== Cer 18:1;O2/24:0 ==

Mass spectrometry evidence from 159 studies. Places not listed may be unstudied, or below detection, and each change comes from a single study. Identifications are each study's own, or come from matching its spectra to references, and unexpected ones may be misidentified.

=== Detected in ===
blood plasma (Homo sapiens): 22 studies
liver (Mus musculus): 17 studies
blood plasma (Mus musculus): 10 studies
blood serum (Homo sapiens): 7 studies
feces (Homo sapiens): 5 studies
heart (Mus musculus): 4 studies
A549 cells (Homo sapiens): 3 studies
skeletal muscle (Mus musculus): 3 studies
lung (Mus musculus): 3 studies
blood serum (Mus musculus): 3 studies
blood plasma (Rattus norvegicus): 3 studies
HEK293 cells (Homo sapiens): 2 studies
Th17 cells (Homo sapiens): 2 studies
left ventricle (Homo sapiens): 2 studies
MIA PaCa-2 cells (Homo sapiens): 2 studies
iPSC-derived microglia (Homo sapiens): 2 studies
brain (Mus musculus): 2 studies
brown adipose tissue (Mus musculus): 2 studies
white adipose tissue (Mus musculus): 2 studies
spinal cord (Mus musculus): 2 studies
cecal contents (Mus musculus): 2 studies
bone marrow-derived macrophages (Mus musculus): 2 studies
basal ganglia (Mus musculus): 2 studies
cerebellum (Mus musculus): 2 studies
medulla (Mus musculus): 2 studies
midbrain (Mus musculus): 2 studies
pons (Mus musculus): 2 studies
thalamus (Mus musculus): 2 studies
liver tumor (Mus musculus): 2 studies
right ventricle (Ovis aries): 2 studies
liver (Rattus norvegicus): 2 studies
feces (microbial community with Homo sapiens): 2 studies
bulb (Allium sativum): 1 study
blood serum (Bos taurus): 1 study
blood plasma (Canis lupus familiaris): 1 study
17CM98 cells (Canis lupus familiaris): 1 study
Abram cells (Canis lupus familiaris): 1 study
Angus cells (Canis lupus familiaris): 1 study
Bliley cells (Canis lupus familiaris): 1 study
C2 cells (Canis lupus familiaris): 1 study
CML10C2 cells (Canis lupus familiaris): 1 study
CML6M cells (Canis lupus familiaris): 1 study
CMT12 cells (Canis lupus familiaris): 1 study
CMT27 cells (Canis lupus familiaris): 1 study
CTAC cells (Canis lupus familiaris): 1 study
Cindy-HSA cells (Canis lupus familiaris): 1 study
D17 cells (Canis lupus familiaris): 1 study
DH82 cells (Canis lupus familiaris): 1 study
Den-HSA cells (Canis lupus familiaris): 1 study
Gracie cells (Canis lupus familiaris): 1 study
HMPOS cells (Canis lupus familiaris): 1 study
Jones cells (Canis lupus familiaris): 1 study
McKinley cells (Canis lupus familiaris): 1 study
Moresco cells (Canis lupus familiaris): 1 study
Nike cells (Canis lupus familiaris): 1 study
OS24 cells (Canis lupus familiaris): 1 study
OSA8 cells (Canis lupus familiaris): 1 study
PARKS cells (Canis lupus familiaris): 1 study
SB cells (Canis lupus familiaris): 1 study
STSA-1 cells (Canis lupus familiaris): 1 study
Tyler1 cells (Canis lupus familiaris): 1 study
Tyler2 cells (Canis lupus familiaris): 1 study
Yamane cells (Canis lupus familiaris): 1 study
skeletal muscle (Danio rerio): 1 study
fruit (Fragaria x ananassa): 1 study
whole body (Haemonchus contortus): 1 study
dried blood spots (Homo sapiens): 1 study
Huh-7 Lok cells (Homo sapiens): 1 study
pancreatic cyst fluid (Homo sapiens): 1 study
lung fibroblasts (Homo sapiens): 1 study
liver (Homo sapiens): 1 study
urine (Homo sapiens): 1 study
skeletal muscle (Homo sapiens): 1 study
K562 cells (Homo sapiens): 1 study
dermal fibroblasts (Homo sapiens): 1 study
CD4+ T cells (Homo sapiens): 1 study
breast milk (Homo sapiens): 1 study
subcutaneous adipose tissue (Homo sapiens): 1 study
visceral adipose tissue (Homo sapiens): 1 study
cerebrospinal fluid (Homo sapiens): 1 study
melanoma xenograft tumor (Homo sapiens with Mus musculus): 1 study
esophagus (Homo sapiens): 1 study
Jurkat cells (Homo sapiens): 1 study
activated T cell blasts (Homo sapiens): 1 study
bone (Homo sapiens): 1 study
intestinal lumen (Homo sapiens): 1 study
stool (Homo sapiens): 1 study
thyroid (Homo sapiens): 1 study
A375 cells (Homo sapiens): 1 study
A549 cells (Homo sapiens with Rickettsia parkeri): 1 study
hippocampus (Homo sapiens): 1 study
umbilical cord blood plasma (Homo sapiens): 1 study
HCT116 spheroids (Homo sapiens): 1 study
HT-29 spheroids (Homo sapiens): 1 study
Huh7 cells (Homo sapiens): 1 study
aortic valve (Homo sapiens): 1 study
U2OS cells (Homo sapiens): 1 study
MCF-7 cells (Homo sapiens): 1 study
T-47D cells (Homo sapiens): 1 study
T3M4 cells (Homo sapiens): 1 study
PANC-1 cells (Homo sapiens): 1 study
frontal cortex (Homo sapiens): 1 study
blood (Homo sapiens): 1 study
Hep3B cells (Homo sapiens): 1 study
RCC4 cells (Homo sapiens): 1 study
dorsolateral prefrontal cortex (Homo sapiens): 1 study
HT-1080 cells (Homo sapiens): 1 study
glioblastoma stem cells (Homo sapiens): 1 study
microglia (Homo sapiens): 1 study
fruit (Malus domestica): 1 study
brain (Mesocricetus auratus): 1 study
C2C12 cells (Mus musculus): 1 study
adrenal gland (Mus musculus): 1 study
ear skin (Mus musculus): 1 study
eye (Mus musculus): 1 study
feces (Mus musculus): 1 study
kidney (Mus musculus): 1 study
small intestine (Mus musculus): 1 study
testis (Mus musculus): 1 study
dorsal root ganglion (Mus musculus): 1 study
sciatic nerve (Mus musculus): 1 study
cecum (Mus musculus): 1 study
cecum (Mus musculus with Bacteroides thetaiotaomicron): 1 study
RAW264.7 cells (Mus musculus): 1 study
cortical neurons (Mus musculus): 1 study
cerebral cortex (Mus musculus): 1 study
hippocampus (Mus musculus): 1 study
hypothalamus (Mus musculus): 1 study
olfactory bulb (Mus musculus): 1 study
lung airways (Mus musculus): 1 study
blood serum (Mus musculus with Toxoplasma gondii): 1 study
lung (Mus musculus with Mycobacterium tuberculosis): 1 study
adipose tissue (Mus musculus): 1 study
inguinal adipose tissue (Mus musculus): 1 study
perigonadal adipose tissue (Mus musculus): 1 study
retina (Mus musculus): 1 study
choroid/RPE (Mus musculus): 1 study
paw skin (Mus musculus): 1 study
bone marrow myeloid cells (Mus musculus): 1 study
heart ventricle (Mus musculus): 1 study
CD8+ T cells (Mus musculus): 1 study
mPDAC1 cells (Mus musculus): 1 study
pancreatic tumor cancer cells (Mus musculus): 1 study
pancreatic cancer cells (Mus musculus): 1 study
cerebrum (Mus musculus): 1 study
CD4+ T cells (Mus musculus): 1 study
portal vein plasma (Mus musculus): 1 study
microglia (Mus musculus): 1 study
cortex (Mus musculus): 1 study
white adipose tissue (Myotis lucifugus): 1 study
leaf (Ocimum basilicum): 1 study
blood serum (Rattus norvegicus): 1 study
hippocampus (Rattus norvegicus): 1 study
gastrocnemius muscle (Rattus norvegicus): 1 study
heart (Rattus norvegicus): 1 study
kidney (Rattus norvegicus): 1 study
lung (Rattus norvegicus): 1 study
cultured cells (Trypanosoma brucei brucei): 1 study

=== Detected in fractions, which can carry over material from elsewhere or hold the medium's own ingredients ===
adipocytes, culture medium (Homo sapiens): 1 study
adipocyte and ovarian cancer co-culture, culture medium (Homo sapiens): 1 study
skeletal muscle, mitochondria (Homo sapiens): 1 study
SH-SY5Y cells, endolysosomes (Homo sapiens): 1 study
U2OS cells, mitochondria (Homo sapiens): 1 study
U2OS cells, SMA-solubilized mitochondrial membranes (Homo sapiens): 1 study
frontal cortex, extracellular vesicles (Homo sapiens): 1 study
spinal cord, myelin (Mus musculus): 1 study
RAW264.7 cells, dense microsomes (Mus musculus): 1 study
RAW264.7 cells, mitochondria (Mus musculus): 1 study
RAW264.7 cells, nucleus (Mus musculus): 1 study
RAW264.7 cells, plasma membrane (Mus musculus): 1 study
endothelial cells, extracellular vesicles (Mus musculus): 1 study
heart, mitochondria (Mus musculus): 1 study
skeletal muscle, mitochondria (Mus musculus): 1 study
blood plasma, lipoprotein fractions (Mus musculus): 1 study
kidney cortex, mitochondria (Rattus norvegicus): 1 study

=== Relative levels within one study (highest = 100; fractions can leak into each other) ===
Mus musculus: medulla 100, pons 86, thalamus 61, cerebellum 60, down to hippocampus 10

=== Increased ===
fibrotic vs mildly diseased section — tricuspid aortic valve tissue from female patients with fibro-calcific aortic valve disease — 3.7x (n=6)
calcific vs mildly diseased section — tricuspid aortic valve tissue from female patients with fibro-calcific aortic valve disease — 4.6x (n=6)
calcific vs mildly diseased section — tricuspid aortic valve tissue from male patients with fibro-calcific aortic valve disease — 2.1x (n=8)
trans-unsaturated vs cis-unsaturated high-fat diet, no myriocin — plasma of Ldlr-/- mice fed a 60% high-fat diet for 16 weeks — 1.5x (n=5)
deoxycholic acid in drinking water vs plain water, both on chow diet — serum of adult male C57BL/6 mice — 1.7x (n=11)
deoxycholic acid in drinking water vs plain water, both on chow diet — serum of adult male C57BL/6 mice — 1.9x (n=11)
TLR2 ligand (48 h) vs untreated — bone marrow-derived macrophages from male C57BL/6J mice — 1.6x (n=4)
TLR3 ligand (48 h) vs untreated — bone marrow-derived macrophages from male C57BL/6J mice — 2.4x (n=4)
TLR4 ligand (48 h) vs untreated — bone marrow-derived macrophages from male C57BL/6J mice — 3.6x (n=4)
TLR7 ligand (48 h) vs untreated — bone marrow-derived macrophages from male C57BL/6J mice — 2.5x (n=4); this study has 5 more such comparisons
TLR2 ligand (24 h) vs untreated — bone marrow-derived macrophages differentiated in culture from C57BL/6J mice — 1.6x (n=4)
TLR3 ligand (24 h) vs untreated — bone marrow-derived macrophages differentiated in culture from C57BL/6J mice — 2.1x (n=4)
TLR4 ligand (24 h) vs untreated — bone marrow-derived macrophages differentiated in culture from C57BL/6J mice — 1.9x (n=4)
TLR7 ligand (24 h) vs untreated — bone marrow-derived macrophages differentiated in culture from C57BL/6J mice — 2.3x (n=4); this study has 6 more such comparisons
TLR2 ligand (48 h) vs untreated, wild type — bone marrow-derived macrophages from C57BL/6J mice — 2.5x (n=4)
TLR3 ligand (48 h) vs untreated, wild type — bone marrow-derived macrophages from C57BL/6J mice — 3x (n=3)
TLR4 ligand (48 h) vs untreated, wild type — bone marrow-derived macrophages from C57BL/6J mice — 3.8x (n=4)
TLR2 ligand (48 h) vs untreated, TRIF knockout — bone marrow-derived macrophages from C57BL/6J mice — 2x (n=4); this study has 2 more such comparisons
TLR3 ligand (48 h) vs untreated — bone marrow-derived macrophages from C57BL/6J mice — 2.6x (n=4)
TLR4 ligand (48 h) vs untreated — bone marrow-derived macrophages from C57BL/6J mice — 2.6x (n=4)
TLR7 ligand (48 h) vs untreated — bone marrow-derived macrophages from C57BL/6J mice — 3x (n=4)
TLR9 ligand (48 h) vs untreated — bone marrow-derived macrophages from C57BL/6J mice — 2x (n=4)
TLR4 ligand (48 h) vs untreated, in MyD88 knockout — bone marrow-derived macrophages from C57BL/6J mice — 3.1x (n=4)
interferon-beta vs untreated — bone marrow-derived macrophages from C57BL/6J mice, wild-type — 1.8x (n=4)
interferon-gamma vs untreated — bone marrow-derived macrophages from C57BL/6J mice, wild-type — 1.6x (n=4)
TLR3 ligand vs untreated — bone marrow-derived macrophages from C57BL/6J mice, wild-type — 2.9x (n=4)
TLR4 ligand vs untreated — bone marrow-derived macrophages from C57BL/6J mice, wild-type — 3.5x (n=4); this study has 2 more such comparisons
Th17 differentiation vs Th0 control — CD4+ T cells from human umbilical cord blood activated with anti-CD3/anti-CD28 in culture — 1.9x (n=4)
metronidazole vs placebo, both on high-fat diet — cecal contents of C57BL/6J mice — 3.5x (n=4)
vancomycin vs placebo, both on high-fat diet — cecal contents of C57BL/6J mice — 2.7x (n=4)
cerulenin (IC50, 48 h) vs control — human HCT 116 colorectal cancer spheroids — 1.6x (n=5)
R92W-TnT mutant vs control — hearts of mice — 1.8x (n=8)
infarct region 3 h after ischemia/reperfusion vs sham control — left ventricle heart tissue of mice — 1.7x (n=6)
infarct region 3 days after ischemia/reperfusion vs sham control — left ventricle heart tissue of mice — 2x (n=6)
border region 3 days after ischemia/reperfusion vs sham control — left ventricle heart tissue of mice — 1.7x (n=6)
alkylglycerol diet vs standard chow, in non-transgenic mice — ventricles of 26-week-old male mice — 1.6x (n=7)
trans-fat diet vs control diet, 8 weeks — liver of male C57BL/6 mice at 8 weeks of diet — 1.8x (n=6)
trans-fat diet vs control diet, 24 weeks — liver of male C57BL/6 mice at 24 weeks of diet — 1.9x (n=6)
PFOA vs vehicle — liver of male PPARa-null mice — 3x (n=3)
giredestrant (14 days) vs DMSO — human MCF-7 breast cancer cells — 1.8x (n=4)
giredestrant (1 nM, 7 days) vs DMSO — human MCF-7 breast cancer cells — 1.5x (n=4)
palbociclib (200 nM, 7 days) vs DMSO — human MCF-7 breast cancer cells — 1.7x (n=4)
giredestrant plus palbociclib (7 days) vs DMSO — human MCF-7 breast cancer cells — 2.2x (n=4)
high cholesterol/high fat diet vs normal diet, both Ldlr knockout — thioglycollate-elicited peritoneal macrophages of male mice — 1.5x (n=9)
Ldlr knockout vs wild type, both on high cholesterol/high fat diet — thioglycollate-elicited peritoneal macrophages of male mice — 1.5x (n=9)

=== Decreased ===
vemurafenib-resistant vs parental — human A375 melanoma cells — 1.7x (n=4)
10 µM fumonisin B1 vs vehicle — human A549 lung cancer cells — 2x (n=3)
high-fat diet with placebo vs chow diet — plasma of 129S1/SvImJ mice from Jackson Laboratory — 1.6x (n=4)
cirrhosis vs normal liver histology — blood plasma from adult patients undergoing surgery — 2.4x (n=20)
myriocin vs no myriocin, both on cis-unsaturated high-fat diet — plasma of Ldlr-/- mice fed a 60% high-fat diet for 16 weeks — 4.8x (n=5)
myriocin vs no myriocin, both on trans-unsaturated high-fat diet — plasma of Ldlr-/- mice fed a 60% high-fat diet for 16 weeks — 5x (n=5)
myriocin vs no myriocin, both on cis unsaturated fat high-fat diet — blood plasma of Ldlr-/- mice fed a high-fat diet — 1.9x (n=9)
myriocin vs no myriocin, both on trans unsaturated fat high-fat diet — blood plasma of Ldlr-/- mice fed a high-fat diet — 2.8x (n=10)
alkylglycerol diet vs standard chow, in dilated cardiomyopathy — blood plasma of 26-week-old male mice — 1.8x (n=8)
pancreatic cancer vs healthy — human blood plasma — 1.8x (n=104)
sepsis-induced indirect (extrapulmonary) ARDS vs healthy controls — serum of adult people — 2.6x (n=30)
sepsis-induced direct (pulmonary) ARDS vs healthy controls — serum of adult people — 2.1x (n=30)
LPS plus IFNγ vs untreated — bone marrow-derived macrophages from mice — 1.7x (n=4)
Th17 conditions vs no added cytokines, wild type — in vitro differentiated CD4+ T cells from wild-type C57BL/6 mice — 2x (n=3)
vegan diet vs omnivore diet — stool of healthy adult volunteers — 2.8x (n=8)
age 24 months vs birth — feces of infants and young children — 3.7x (n=40)
BSA-elaidate-d17 vs BSA-oleate-d9 — human Huh7 cells — 2.8x (n=3)
cirrhosis vs normal liver — liver biopsies from human patients — 1.9x (n=20)
hepatocyte-specific Fitm2 knockout vs floxed control — liver of chow-fed mice — 3.5x (n=5)
high fat diet vs low fat diet, both with vehicle — liver of adult male C57BL/6J mice — 1.7x (n=10)
LCT-MCT ketogenic diet vs control diet — A375 human melanoma xenograft tumors in mice — 1.5x (n=10)
pancreatic cancer with weight loss vs control — skeletal muscle biopsies from adult patients — 1.8x (n=10)

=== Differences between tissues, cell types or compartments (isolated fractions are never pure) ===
brown vs white adipose tissue — Mus musculus — 2.2x higher (n=5)
cerebellum vs cerebral cortex — brain regions of 92-week-old wild-type C57BL/6N mice — 2.6x higher (n=16)